Title: etfA3 (Electron transfer flavoprotein subunit alpha), Clostridioides difficile [Q18AQ5]

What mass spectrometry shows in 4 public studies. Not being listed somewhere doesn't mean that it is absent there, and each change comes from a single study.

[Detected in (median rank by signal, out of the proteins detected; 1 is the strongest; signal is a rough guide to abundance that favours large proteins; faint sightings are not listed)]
cultured cells (Clostridioides difficile with Agathobacter rectalis)  #10 of 1700 (1 study)
cultured cells  #77 of 1600 (3 studies, 10 to 96)

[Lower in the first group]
spores of Clostridioides difficile 630 vs vegetative cells of Clostridioides difficile 630 grown in culture; spores vs vegetative cells: 10-fold (n=3)